Arabidopsis thaliana RRP41L, Exosome complex component RRP41-like

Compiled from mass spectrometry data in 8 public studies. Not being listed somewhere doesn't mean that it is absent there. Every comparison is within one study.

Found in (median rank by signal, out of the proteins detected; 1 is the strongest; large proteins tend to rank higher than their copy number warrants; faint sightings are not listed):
* root  rank 2700 of 7100 (4 studies, 1300 to 4200)
* cell suspension culture  rank 3200 of 4800 (1 study)
* seedling  rank 3600 of 6100 (1 study)

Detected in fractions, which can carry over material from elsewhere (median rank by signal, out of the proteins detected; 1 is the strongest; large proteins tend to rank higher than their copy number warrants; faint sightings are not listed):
* cell suspension culture, soluble fraction  rank 1600 of 6000 (1 study)

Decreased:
* Arabidopsis thaliana Col-0 plants | carbon starvation vs control with carbon | 1.7× (n=4)
* Arabidopsis thaliana plants | carbon starvation vs control with carbon, in atg7 knockout | 2× (n=4)